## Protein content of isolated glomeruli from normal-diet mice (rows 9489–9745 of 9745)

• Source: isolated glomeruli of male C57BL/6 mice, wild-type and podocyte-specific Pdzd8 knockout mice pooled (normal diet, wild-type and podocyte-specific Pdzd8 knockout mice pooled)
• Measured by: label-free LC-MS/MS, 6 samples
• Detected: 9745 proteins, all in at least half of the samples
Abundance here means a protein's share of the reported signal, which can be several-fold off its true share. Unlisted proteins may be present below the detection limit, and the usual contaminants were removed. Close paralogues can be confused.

| rank | gene name | protein | abundance (ppm) |
| --- | --- | --- | --- |
| 9489 | Ttpa | Alpha-tocopherol transfer protein | 0.14 |
| 9490 | Znf618 | Zinc finger protein 618 | 0.14 |
| 9491 | Zswim1 | Zinc finger SWIM domain-containing protein 1 | 0.14 |
| 9492 | Alpk1 | Alpha-protein kinase 1 | 0.14 |
| 9493 | Prelid2 | PRELI domain-containing protein 2 | 0.14 |
| 9494 | Mxra7 | Matrix-remodeling-associated protein 7 | 0.14 |
| 9495 | B3galt4 | Beta-1,3-galactosyltransferase 4 | 0.14 |
| 9496 | Lmo4 | LIM domain transcription factor LMO4 | 0.14 |
| 9497 | Mtf1 | Metal regulatory transcription factor 1 | 0.14 |
| 9498 | Dcbld1 | Discoidin, CUB and LCCL domain-containing protein 1 | 0.14 |
| 9499 | Trpv2 | Transient receptor potential cation channel subfamily V member 2 | 0.14 |
| 9500 | Ccn1 | CCN family member 1 | 0.14 |
| 9501 | Tmem82 | Transmembrane protein 82 | 0.14 |
| 9502 | Lpar4 | Lysophosphatidic acid receptor 4 | 0.14 |
| 9503 | Fam221a | Protein FAM221A | 0.14 |
| 9504 | Zfp446 | Zinc finger protein 446 | 0.14 |
| 9505 | Srebf2 | Sterol regulatory element-binding protein 2 | 0.14 |
| 9506 | Akr1c12 | Aldo-keto reductase a | 0.14 |
| 9507 | N4bp2 | NEDD4-binding protein 2 | 0.14 |
| 9508 | Ets2 | Protein C-ets-2 | 0.14 |
| 9509 | S1pr1 | Sphingosine 1-phosphate receptor 1 | 0.14 |
| 9510 | Slc39a1 | Zinc transporter ZIP1 | 0.14 |
| 9511 | Hyls1 | Centriolar and ciliogenesis-associated protein HYLS1 | 0.14 |
| 9512 | Eepd1 | Endonuclease/exonuclease/phosphatase family domain-containing protein 1 | 0.14 |
| 9513 | Adh7 | All-trans-retinol dehydrogenase [NAD(+)] ADH7 | 0.14 |
| 9514 | Slc1a1 | Excitatory amino acid transporter 3 | 0.13 |
| 9515 | Atp8a2 | Phospholipid-transporting ATPase IB | 0.13 |
| 9516 | Xpnpep2 | Xaa-Pro aminopeptidase 2 | 0.13 |
| 9517 | Spint1 | Kunitz-type protease inhibitor 1 | 0.13 |
| 9518 | Ighv1-5 | Immunoglobulin heavy variable V1-5 | 0.13 |
| 9519 | Oaz1 | Ornithine decarboxylase antizyme 1 | 0.13 |
| 9520 | Rfng | Beta-1,3-N-acetylglucosaminyltransferase radical fringe | 0.13 |
| 9521 | Abca6 | ATP-binding cassette sub-family A member 6 | 0.13 |
| 9522 | Pced1b | PC-esterase domain-containing protein 1B | 0.13 |
| 9523 | Esr1 | Estrogen receptor | 0.13 |
| 9524 | Ccdc28b | Coiled-coil domain-containing protein 28B | 0.13 |
| 9525 | Zfp82 | Zinc finger protein 82 | 0.13 |
| 9526 | Fsd1l | FSD1-like protein | 0.13 |
| 9527 | Mageh1 | Melanoma-associated antigen H1 | 0.13 |
| 9528 | Stap1 | Signal-transducing adaptor protein 1 | 0.13 |
| 9529 | Zfp160 | Zinc finger protein 160 | 0.13 |
| 9530 | Ighv1-22 | Immunoglobulin heavy variable 1-22 | 0.13 |
| 9531 | Mettl15 | 12S rRNA N(4)-cytidine methyltransferase METTL15 | 0.13 |
| 9532 | Tshz1 | Teashirt homolog 1 | 0.13 |
| 9533 | Znf628 | Zinc finger protein 628 | 0.13 |
| 9534 | Rpusd3 | Mitochondrial mRNA pseudouridine synthase Rpusd3 | 0.13 |
| 9535 | Gm32717 | Predicted gene, 32717 | 0.13 |
| 9536 | Klhl2 | Kelch-like protein 2 | 0.13 |
| 9537 | Wnk4 | Serine/threonine-protein kinase WNK4 | 0.13 |
| 9538 | Kcnq1 | Potassium voltage-gated channel subfamily KQT member 1 | 0.13 |
| 9539 | Sox8 | Transcription factor SOX-8 | 0.13 |
| 9540 | Vat1l | Synaptic vesicle membrane protein VAT-1 homolog-like | 0.13 |
| 9541 | Slc16a4 | Monocarboxylate transporter 5 | 0.12 |
| 9542 | Usp28 | Ubiquitin carboxyl-terminal hydrolase 28 | 0.12 |
| 9543 | Ankrd13d | Ankyrin repeat domain-containing protein 13D | 0.12 |
| 9544 | Gpx6 | Glutathione peroxidase 6 | 0.12 |
| 9545 | Cyth2 | Cytohesin-2 | 0.12 |
| 9546 | Gprasp2 | G-protein coupled receptor-associated sorting protein 2 | 0.12 |
| 9547 | Nme4 | Nucleoside diphosphate kinase, mitochondrial | 0.12 |
| 9548 | Zfp236 | Zinc finger protein 236 | 0.12 |
| 9549 | Slc26a6 | Solute carrier family 26 member 6 | 0.12 |
| 9550 | Cyp2j6 | Cytochrome P450 2J6 | 0.12 |
| 9551 | Ighv1-64 | Immunoglobulin heavy variable 1-64 | 0.12 |
| 9552 | Pid1 | PTB-containing, cubilin and LRP1-interacting protein | 0.12 |
| 9553 | Slc6a8 | Sodium- and chloride-dependent creatine transporter 1 | 0.12 |
| 9554 | Med13l | Mediator of RNA polymerase II transcription subunit 13-like | 0.12 |
| 9555 | Mettl23 | Histone-arginine methyltransferase METTL23 | 0.12 |
| 9556 | Tmem53 | Transmembrane protein 53 | 0.12 |
| 9557 | Jph1 | Junctophilin-1 | 0.12 |
| 9558 | Ccdc120 | Coiled-coil domain-containing protein 120 | 0.11 |
| 9559 | Oit3 | Oncoprotein-induced transcript 3 protein | 0.11 |
| 9560 | Esrp1 | Epithelial splicing regulatory protein 1 | 0.11 |
| 9561 | Dnajc22 | DnaJ homolog subfamily C member 22 | 0.11 |
| 9562 | Upb1 | Beta-ureidopropionase | 0.11 |
| 9563 | Cdhr2 | Cadherin-related family member 2 | 0.11 |
| 9564 | Sla | Src-like-adapter | 0.11 |
| 9565 | Kcnj1 | ATP-sensitive inward rectifier potassium channel 1 | 0.11 |
| 9566 | Mapkapk5 | MAP kinase-activated protein kinase 5 | 0.11 |
| 9567 | Hoxa5 | Homeobox protein Hox-A5 | 0.11 |
| 9568 | Malsu1 | Mitochondrial assembly of ribosomal large subunit protein 1 | 0.11 |
| 9569 | Trim7 | E3 ubiquitin-protein ligase TRIM7 | 0.11 |
| 9570 | Cd180 | CD180 antigen | 0.11 |
| 9571 | Arhgap8 | Rho GTPase-activating protein 8 | 0.11 |
| 9572 | Smtnl2 | Smoothelin-like protein 2 | 0.11 |
| 9573 | Brwd3 | Bromodomain and WD repeat-containing protein 3 | 0.1 |
| 9574 | Igkv4-63 | Immunoglobulin kappa variable 4-63 | 0.1 |
| 9575 | Ccnq | Cyclin-Q | 0.1 |
| 9576 | Csf1 | Macrophage colony-stimulating factor 1 | 0.1 |
| 9577 | Gna14 | Guanine nucleotide-binding protein subunit alpha-14 | 0.1 |
| 9578 | Nectin4 | Nectin-4 | 0.1 |
| 9579 | Adamtsl1 | ADAMTS-like protein 1 | 0.1 |
| 9580 | Ugt2b35 | UDP-glucuronosyltransferase | 0.1 |
| 9581 | Sec16b | Protein transport protein Sec16B | 0.1 |
| 9582 | Slc4a11 | Solute carrier family 4 member 11 | 0.1 |
| 9583 | Lrig3 | Leucine-rich repeats and immunoglobulin-like domains protein 3 | 0.1 |
| 9584 | Rab3c | Ras-related protein Rab-3C | 0.1 |
| 9585 | Scml4 | Sex comb on midleg-like protein 4 | 0.099 |
| 9586 | Habp2 | Factor VII-activating protease | 0.098 |
| 9587 | Snx32 | Sorting nexin-32 | 0.098 |
| 9588 | Unc119 | Protein unc-119 homolog A | 0.098 |
| 9589 | Atp1a3 | Sodium/potassium-transporting ATPase subunit alpha-3 | 0.097 |
| 9590 | Abra | Actin-binding Rho-activating protein | 0.097 |
| 9591 | Ighv5-4 | Immunoglobulin heavy variable 5-4 | 0.097 |
| 9592 | Radil | Ras-associating and dilute domain-containing protein | 0.096 |
| 9593 | Ighv1-52 | Immunoglobulin heavy variable 1-52 | 0.095 |
| 9594 | Tnfrsf23 | Tumor necrosis factor receptor superfamily member 23 | 0.094 |
| 9595 | Sytl1 | Synaptotagmin-like protein 1 | 0.093 |
| 9596 | Srl | Sarcalumenin | 0.093 |
| 9597 | Tstd3 | Thiosulfate sulfurtransferase/rhodanese-like domain-containing protein 3 | 0.093 |
| 9598 | Ier5 | Immediate early response gene 5 protein | 0.092 |
| 9599 | Znf583 | Zinc finger protein 583 | 0.092 |
| 9600 | Tmem72 | Transmembrane protein 72 | 0.092 |
| 9601 | Fan1 | Fanconi-associated nuclease 1 | 0.091 |
| 9602 | Orm1 | Alpha-1-acid glycoprotein 1 | 0.09 |
| 9603 | Veph1 | Ventricular zone-expressed PH domain-containing protein 1 | 0.09 |
| 9604 | Ccdc191 | Coiled-coil domain-containing 191 | 0.088 |
| 9605 | Gpt2 | Alanine aminotransferase 2 | 0.088 |
| 9606 | Spag1 | Sperm-associated antigen 1 | 0.087 |
| 9607 | Asap3 | Arf-GAP with SH3 domain, ANK repeat and PH domain-containing protein 3 | 0.087 |
| 9608 | Akna | Microtubule organization protein AKNA | 0.087 |
| 9609 | Epb41l4b | Band 4.1-like protein 4B | 0.085 |
| 9610 | Dusp15 | Dual specificity protein phosphatase 15 | 0.085 |
| 9611 | Zfp266 | Zinc finger protein 266 | 0.084 |
| 9612 | Rhcg | Ammonium transporter Rh type C | 0.083 |
| 9613 | F830016B08Rik | Interferon-gamma-inducible GTPase Ifgga4 protein | 0.082 |
| 9614 | Znf664 | Zinc finger protein 664 | 0.081 |
| 9615 | Asnsd1 | Asparagine synthetase domain-containing protein 1 | 0.081 |
| 9616 | Gm14403 | Predicted gene 14403 | 0.081 |
| 9617 | Garnl3 | GTPase-activating Rap/Ran-GAP domain-like protein 3 | 0.081 |
| 9618 | Cep19 | Centrosomal protein of 19 kDa | 0.078 |
| 9619 | Cldn19 | Claudin-19 | 0.077 |
| 9620 | Wnt5b | Protein Wnt-5b | 0.077 |
| 9621 | Marchf7 | E3 ubiquitin-protein ligase MARCHF7 | 0.077 |
| 9622 | Elmod3 | ELMO domain-containing protein 3 | 0.077 |
| 9623 | Cldn3 | Claudin-3 | 0.075 |
| 9624 | Pcgf6 | Polycomb group RING finger protein 6 | 0.075 |
| 9625 | Bhmt | Betaine--homocysteine S-methyltransferase 1 | 0.074 |
| 9626 | Aim2 | Interferon-inducible protein AIM2 | 0.072 |
| 9627 | Dyrk2 | Dual specificity tyrosine-phosphorylation-regulated kinase 2 | 0.072 |
| 9628 | Prdm16 | Histone-lysine N-methyltransferase PRDM16 | 0.072 |
| 9629 | Itih3 | Inter-alpha-trypsin inhibitor heavy chain H3 | 0.069 |
| 9630 | Znf710 | Zinc finger protein 710 | 0.069 |
| 9631 | Atf6b | Cyclic AMP-dependent transcription factor ATF-6 beta | 0.069 |
| 9632 | Cacnb3 | Voltage-dependent L-type calcium channel subunit beta-3 | 0.069 |
| 9633 | Angptl4 | Angiopoietin-related protein 4 | 0.069 |
| 9634 | Zkscan7 | Zinc finger with KRAB and SCAN domains 7 | 0.069 |
| 9635 | Foxs1 | Forkhead box protein S1 | 0.069 |
| 9636 | Ptpn18 | Tyrosine-protein phosphatase non-receptor type 18 | 0.068 |
| 9637 | Zfp2 | Zinc finger protein ZFP2 | 0.068 |
| 9638 | Ppard | Peroxisome proliferator-activated receptor delta | 0.067 |
| 9639 | Zfp825 | Zinc finger protein 825 | 0.066 |
| 9640 | Klf9 | Krueppel-like factor 9 | 0.065 |
| 9641 | Tmub2 | Transmembrane and ubiquitin-like domain-containing protein 2 | 0.065 |
| 9642 | Rnf13 | E3 ubiquitin-protein ligase RNF13 | 0.065 |
| 9643 | Ugt1a6b | UDP-glucuronosyltransferase | 0.065 |
| 9644 | Ppp4r4 | Serine/threonine-protein phosphatase 4 regulatory subunit 4 | 0.064 |
| 9645 | Crybg1 | Crystallin beta-gamma domain-containing 1 | 0.064 |
| 9646 | Serpinb2 | Plasminogen activator inhibitor 2, macrophage | 0.064 |
| 9647 | L1cam | Neural cell adhesion molecule L1 | 0.063 |
| 9648 | Rcor2 | REST corepressor 2 | 0.063 |
| 9649 | Btbd8 | BTB/POZ domain-containing protein 8 | 0.063 |
| 9650 | Zfp948 | Zinc finger protein 948 | 0.063 |
| 9651 | Kcna5 | Potassium voltage-gated channel subfamily A member 5 | 0.063 |
| 9652 | Cep295 | Centrosomal protein of 295 kDa | 0.063 |
| 9653 | Slc2a6 | Solute carrier family 2, facilitated glucose transporter member 6 | 0.062 |
| 9654 | Syt15 | Synaptotagmin-15 | 0.062 |
| 9655 | Ralgps2 | Ras-specific guanine nucleotide-releasing factor RalGPS2 | 0.062 |
| 9656 | Hpse | Heparanase | 0.062 |
| 9657 | Znf12 | Zinc finger protein 12 | 0.061 |
| 9658 | Esrrb | Steroid hormone receptor ERR2 | 0.061 |
| 9659 | Gtf3a | Transcription factor IIIA | 0.061 |
| 9660 | Slc25a14 | Brain mitochondrial carrier protein 1 | 0.061 |
| 9661 | Hmgxb3 | HMG box domain-containing 3 | 0.061 |
| 9662 | Arv1 | Protein ARV1 | 0.061 |
| 9663 | Hnf1b | Hepatocyte nuclear factor 1-beta | 0.06 |
| 9664 | Rnf111 | E3 ubiquitin-protein ligase Arkadia | 0.059 |
| 9665 | Pdss2 | All trans-polyprenyl-diphosphate synthase PDSS2 | 0.059 |
| 9666 | Tnfrsf26 | Tumor necrosis factor receptor superfamily member 26 | 0.058 |
| 9667 | Mansc1 | MANSC domain-containing protein 1 | 0.057 |
| 9668 | Cpne9 | Copine-9 | 0.057 |
| 9669 | Tnfsf12 | Tumor necrosis factor ligand superfamily member 12 | 0.057 |
| 9670 | Itgax | Integrin alpha-X | 0.056 |
| 9671 | Slit2 | Slit homolog 2 protein | 0.056 |
| 9672 | Aqp7 | Aquaporin-7 | 0.056 |
| 9673 | Nxpe3 | Family with sequence similarity 55, member C | 0.055 |
| 9674 | Usp2 | Ubiquitin carboxyl-terminal hydrolase 2 | 0.055 |
| 9675 | Cep15 | Centrosomal protein 15 | 0.055 |
| 9676 | Cfp | Properdin | 0.055 |
| 9677 | Nos1 | Nitric oxide synthase 1 | 0.054 |
| 9678 | Hdac9 | Histone deacetylase 9 | 0.052 |
| 9679 | Q5XFZ0 | UPF0711 protein C18orf21 homolog | 0.052 |
| 9680 | Lin52 | Protein lin-52 homolog | 0.051 |
| 9681 | Sdhaf3 | Succinate dehydrogenase assembly factor 3, mitochondrial | 0.051 |
| 9682 | Mknk2 | MAP kinase-interacting serine/threonine-protein kinase 2 | 0.05 |
| 9683 | Hoxa10 | Homeobox protein Hox-A10 | 0.05 |
| 9684 | Ncapg | Non-SMC condensin I complex, subunit G | 0.05 |
| 9685 | Dusp10 | Dual specificity protein phosphatase 10 | 0.049 |
| 9686 | Fsaf1 | 40S small subunit processome assembly factor 1 | 0.049 |
| 9687 | Elovl2 | Very long chain fatty acid elongase 2 | 0.048 |
| 9688 | Kif12 | Kinesin-like protein KIF12 | 0.048 |
| 9689 | Pirb | Paired immunoglobulin-like receptor B | 0.047 |
| 9690 | Rbm48 | RNA-binding protein 48 | 0.047 |
| 9691 | Rbm41 | RNA-binding protein 41 | 0.047 |
| 9692 | Cd44 | CD44 antigen | 0.047 |
| 9693 | Q91Z58 | Uncharacterized protein C6orf132 homolog | 0.047 |
| 9694 | Tspan33 | Tetraspanin-33 | 0.045 |
| 9695 | Misp | Mitotic interactor and substrate of PLK1 | 0.045 |
| 9696 | Gm45871 | Predicted gene 45871 | 0.045 |
| 9697 | Cadm1 | Cell adhesion molecule 1 | 0.045 |
| 9698 | Spidr | DNA repair-scaffolding protein | 0.044 |
| 9699 | Zbtb17 | Zinc finger and BTB domain-containing protein 17 | 0.042 |
| 9700 | Gadd45a | Growth arrest and DNA damage-inducible protein GADD45 alpha | 0.042 |
| 9701 | Gm12258 | Predicted gene 12258 | 0.042 |
| 9702 | Nat1 | Arylamine N-acetyltransferase 1 | 0.042 |
| 9703 | Pcdhga6 | Protocadherin gamma A6 | 0.04 |
| 9704 | Gp1bb | Platelet glycoprotein Ib beta chain | 0.039 |
| 9705 | Glis2 | Zinc finger protein GLIS2 | 0.037 |
| 9706 | Srpx | Sushi-repeat-containing protein SRPX | 0.037 |
| 9707 | Gal3st1 | Galactosylceramide sulfotransferase | 0.037 |
| 9708 | Slc35d2 | Nucleotide sugar transporter SLC35D2 | 0.035 |
| 9709 | Plxdc1 | Plexin domain-containing protein 1 | 0.035 |
| 9710 | Flvcr1 | Choline/ethanolamine transporter FLVCR1 | 0.034 |
| 9711 | Slc7a13 | Solute carrier family 7 member 13 | 0.034 |
| 9712 | Hpcal4 | Hippocalcin-like protein 4 | 0.033 |
| 9713 | Rwdd2a | RWD domain-containing protein 2A | 0.032 |
| 9714 | Cep20 | Centrosomal protein 20 | 0.032 |
| 9715 | Mterf3 | Transcription termination factor 3, mitochondrial | 0.032 |
| 9716 | Cdca7l | Cell division cycle-associated 7-like protein | 0.032 |
| 9717 | Rac3 | Ras-related C3 botulinum toxin substrate 3 | 0.031 |
| 9718 | Zfp623 | Brain specific protein 5 | 0.03 |
| 9719 | Hs3st6 | Heparan sulfate glucosamine 3-O-sulfotransferase 6 | 0.028 |
| 9720 | Ssx2ip | Afadin- and alpha-actinin-binding protein | 0.028 |
| 9721 | Megf6 | Multiple epidermal growth factor-like domains protein 6 | 0.028 |
| 9722 | Spata7 | Spermatogenesis-associated protein 7 homolog | 0.027 |
| 9723 | Tmem98 | Transmembrane protein 98 | 0.027 |
| 9724 | Hddc3 | Guanosine-3',5'-bis(diphosphate) 3'-pyrophosphohydrolase MESH1 | 0.027 |
| 9725 | Casp8ap2 | CASP8-associated protein 2 | 0.026 |
| 9726 | Gm14443 | Predicted gene 14443 | 0.025 |
| 9727 | Ccdc171 | Coiled-coil domain-containing protein 171 | 0.025 |
| 9728 | Ighv9-2 | Immunoglobulin heavy variable V9-2 | 0.025 |
| 9729 | Samd8 | Sphingomyelin synthase-related protein 1 | 0.024 |
| 9730 | Akr1c18 | Aldo-keto reductase family 1 member C18 | 0.023 |
| 9731 | Tmem44 | Transmembrane protein 44 | 0.023 |
| 9732 | Ripply3 | Protein ripply3 | 0.023 |
| 9733 | Gzf1 | GDNF-inducible zinc finger protein 1 | 0.022 |
| 9734 | Btbd6 | BTB/POZ domain-containing protein 6 | 0.022 |
| 9735 | Zfp282 | Zinc finger protein 282 | 0.019 |
| 9736 | Grm7 | Metabotropic glutamate receptor 7 | 0.019 |
| 9737 | Kit | Mast/stem cell growth factor receptor Kit | 0.018 |
| 9738 | Fam149b1 | Primary cilium assembly protein FAM149B1 | 0.017 |
| 9739 | 1700009N14Rik | GTP-binding nuclear protein Ran | 0.017 |
| 9740 | Cdt1 | DNA replication factor Cdt1 | 0.014 |
| 9741 | Pmf1 | Polyamine-modulated factor 1 | 0.013 |
| 9742 | Zfp719 | Zinc finger protein 719 | 0.012 |
| 9743 | Znf511 | Zinc finger protein 511 | 0.011 |
| 9744 | Smim24 | Small integral membrane protein 24 | 0.0083 |
| 9745 | Dok3 | Docking protein 3 | 0.0073 |